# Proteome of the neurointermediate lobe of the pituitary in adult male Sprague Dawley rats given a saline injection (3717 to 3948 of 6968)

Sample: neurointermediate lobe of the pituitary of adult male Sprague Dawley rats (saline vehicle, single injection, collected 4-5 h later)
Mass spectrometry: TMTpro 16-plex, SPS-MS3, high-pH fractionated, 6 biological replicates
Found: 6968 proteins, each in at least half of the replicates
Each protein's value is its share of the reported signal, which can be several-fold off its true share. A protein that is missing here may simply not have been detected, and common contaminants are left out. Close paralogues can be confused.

gene name	accession	amount (ppm)
Ampd3	A0A8I6A9F8	54
Serpinb1a	Q4G075	54
Rif1	A0A0G2KB73	54
NEWGENE_6497122	A0A8I6APL1	54
Herc1	A0A0G2JTT6	54
Arhgef10l	A0A8I5ZLV5	54
Stat2	F7EYG9	54
Arid1b	A0A0G2JVD3	54
Fgfr1	F1LM54	54
Gnpnat1	B1H249	54
Igfals	A0A8I5Y6E1	54
Plcd1	P10688	54
Ccz1b	A0A140UHX9	54
Ptma	P06302	54
Khk	A0A8I6G7X9	54
Adcy6	F1LSD1	54
Arpc4	B2RZ72	54
Gnl3l	D3ZMZ9	54
Fam49a	B0BN65	54
Renbp	P51607	54
Otud4	F1M7Q7	54
Tspan13	Q5FVL6	54
Ncbp1	Q56A27	54
Clec14a	Q642B4	54
Emc3	Q5U2V8	54
Aspa	Q9R1T5	54
Upp1	F7F0D5	54
S100a10	P05943	54
Fntb	Q02293	53
Eipr1	F1LNX7	53
Unc119b	A0A0G2K351	53
Rcc1	A0A8I6AEW5	53
Zbtb8os	M0R5Y9	53
Rpl35	P17078	53
Uhrf1bp1l	M0R8V0	53
Dennd10	F1LNS2	53
Cnot3	D3ZUV9	53
B3galnt1	Q6AY39	53
Akt2	A0A8I5Y943	53
Pcnp	A0A8I5ZNV8	53
Osbpl2	A0A8I6AI28	53
Gab1	D3ZAL7	53
Ppil3	Q812D3	53
Pnpla6	M0R715	53
A0A8I5YBS8	A0A8I5YBS8	53
Tecpr1	Q3ZBA0	53
Ranbp9	A0A8I6ACK2	53
Acbd6	Q5RJK8	53
Marcksl1	Q9EPH2	53
Wasl	O08816	53
Ubqln4	D4A3P1	53
Rbm22	Q4V7D7	53
Nmi	A0A8I6A371	53
Rrp12	M0R3M8	52
Kdsr	D3Z9P1	52
Tomm20	Q62760	52
Adam9	E9PTA4	52
Larp4b	A0A8I6AUI4	52
Hdgfl2	Q925G1	52
LOC100912534	G3V678	52
Ckm	A0A0G2JSP8	52
Tpmt	A0A8I5ZSG8	52
Mmrn2	A0A8I6GHU7	52
Wipf2	D3ZUD3	52
Hebp2	D3ZHC4	52
Ppp4c	Q5BJ92	52
Srsf4	G3V798	52
Pawr	A0A8I6A135	52
Isca2	D4A4L5	52
Smndc1	Q4QQU6	52
Shank3	A0A0U1RRP5	52
Mrpl49	A0A8I6AG94	52
Snrpel1	D3ZSP1	52
Ankrd44	A0A8I6AGL0	52
Pi4kb	A0A8I6AD21	52
Bcl2l13	A0A8I6ABQ2	52
Pkn2	F1LPA4	52
Optn	Q8R5M4	52
Acad8	A0A8I5ZQL5	52
Gusb	P06760	52
Arl6ip1	Q7TMZ5	52
Ep400	A0A0G2JU09	52
Hdac11	B2GUW3	52
Rsrc1	A0A8I6AQ68	52
Naprt	A0A8I5ZZB7	52
Cbarp	F1MAS1	52
Ttc7b	A0A0G2JXJ6	52
Map3k5	D3ZZH6	52
Fkbp7	A0A8I6AE14	52
Q5XII8	Q5XII8	52
Usp34	A0A8I5ZVK3	51
Kat7	A0A0G2K9F0	51
Plekhg5	Q6RFZ7	51
Pmch	P14200	51
Paxx	A0A0G2QC22	51
Mme	P07861	51
Smap2	A0A8J8XM71	51
Eps8	F1M3L7	51
Eif2s3	P81795	51
Zc3h14	D4A652	51
Dock10	A0A8I6ADN8	51
Atp5mpl	D3Z9R8	51
Lypla1	P70470	51
Zfp706	A0A0G2K1A1	51
Efr3b	F1LTW9	51
Ankrd17	A0A8I6AAR9	51
Fam171a2	D3ZT47	51
Ak4	Q9WUS0	51
Sumo3	Q5XIF4	51
Atp9b	A0A0G2K3M6	51
Pum2	A0A8I6AD36	51
Trim66	A0A8I6GF03	51
Glipr2	F1M5V2	51
Zer1	A0A8I6AWN9	51
Angel2	A0A8I5ZZF9	51
Sidt1	Q6Q3F5	51
Eif5a2	G3V7J7	51
Cdc26	Q6YDN7	51
Dnaja3	A0A0G2K5E4	51
Gabpa	A0A8I6GML2	51
Akap8	Q63014	51
Phf3	A0A8I6AS20	51
Igsf8	A0A140TAA1	51
Rab8b	P70550	51
Selenoo	A0A0G2K1N9	51
Cd82	Q6IN14	51
Commd7	F7FBG3	51
Wdr35	A6N6J5	50
Bbs7	Q66H90	50
Cyb5r2	A0A0G2KB07	50
Recql	A0A8I5Y8C0	50
Armc8	F1M943	50
Txn2	P97615	50
Itsn2	A0A8I6ASA9	50
Ccny	A0A8I5ZU57	50
Eif2b2	F7EVX2	50
Vav1	A0A8I6A1G3	50
Xrn1	D4ABN8	50
Sun2	A0A8I6A6J5	50
Babam2	Q6P7Q1	50
Rbmx	Q4V898	50
Ptms	P04550	50
Pf4	P06765	50
Gatad2b	A0A8I6AFB3	50
Tns3	A0A8I6AI66	50
Exosc8	D4AE98	50
Eogt	Q5NDL0	50
Chn2	A0A0G2JXD5	50
Abl1	E9PT20	50
Lyrm4	D3ZYM7	50
Camk1d	A0A8I6AUH0	50
Itpkb	P42335	50
Tecpr2	D4A6U4	50
Plpp3	P97544	50
Tsfm	Q9QYU2	50
Zbed5	D3ZTR5	50
Maged1	Q9ES73	50
Zmpste24	D4A5K6	50
Parvb	A0A0G2KB09	50
Tpst1	Q3KR92	50
Cmc1	A0A8I6B5X8	50
Ogfr	A0A8I6AME6	50
Mib1	D3ZUV2	50
Rbm17	Q6AY02	50
Rabgap1l	A0A8I6G9C0	50
Eif2b3	P70541	50
Bsdc1	A0A8I6AS17	50
Evi5l	A0A0G2JX24	50
Tle3	A0A8I5ZNN2	50
Efnb1	Q6P7B6	50
Diras2	A0A8I5ZKR8	50
Pglyrp2	M0R485	50
Syt9	Q925C0	50
Mrpl15	A0A8I6A254	50
Chm	G3V607	50
Abcb10	Q5FVL8	49
Scn2b	P54900	49
Nes	P21263	49
Aamdc	A0A8I6GF83	49
Thoc3	B5DEY5	49
LOC100294508	F1M4J1	49
Mrpl38	Q5PQN9	49
Six3	A0A0G2JWI0	49
Galc	G3V6H1	49
Hist3h2ba	D3ZNZ9	49
Plekhb2	A0A8I6AN59	49
Cpsf1	A0A0G2JYV2	49
Golm1	A0A8I5ZPY1	49
Wdsub1	Q5FVN8	49
LOC108348074	F1LPD0	49
Steap4	Q7TP88	49
Fbxo3	D4ABP9	49
Cdipt	P70500	49
Dock6	D3ZY19	49
Rapgef1	F1M8L9	49
Glmn	D3ZKQ3	49
ENSRNOG00000069456	A0A8I6GJ97	49
Cpb2	Q9EQV9	49
Gpr108	Q6P6V6	49
Vps37a	Q4V794	49
Akap7	A0A8I5ZX86	49
Trim5	Q6AYT1	49
Lars2	A0A0G2K9E5	49
Xdh	F1LQS6	49
Atm	D4ACL8	49
Fam98a	A0A8I6AJ42	48
Mt-cyb	P00159	48
Slc25a27	Q9EPH7	48
Rab3d	Q63942	48
Tmem9b	D3ZW49	48
Dhx30	A0A8I5YC14	48
Dsg2	F1LYX9	48
Cox7a2	P35171	48
Nubp1	Q5I0L4	48
Nudt2	Q6PEC0	48
Khdrbs3	A0A8I5YBJ1	48
RGD1305455	A0A0G2KAX2	48
Edc3	F1M7Z1	48
Cmc4	A0A0G2K2W2	48
Fggy	F1LSP9	48
Bace1	P56819	48
Mrpl3	G3V7P3	48
Mrto4	F1LTU4	48
Arl6ip5	A0A0H2UHF6	48
Bcl7b	B1H245	48
Snx7	F7EXP7	48
Fmnl1	A0A0G2JYU6	48
Mta3	A0A0G2JTK6	48
Rps6ka1	A0A8I6AP54	48
Paox	A0A8I6AEP5	48
Sema4d	A0A8I6G5Q1	48
Tbrg4	Q5M9G9	48